# Uncharacterized protein (APZ42_014482), Daphnia magna [A0A162PT85]

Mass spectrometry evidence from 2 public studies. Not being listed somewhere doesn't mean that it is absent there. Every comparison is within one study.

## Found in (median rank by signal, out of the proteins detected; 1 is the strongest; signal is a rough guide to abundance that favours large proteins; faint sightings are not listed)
* gut [#1500 of 5000 (1 study)]
* whole organism [#1100 of 2300 (1 study)]
* whole body [#1800 of 4400 (1 study)]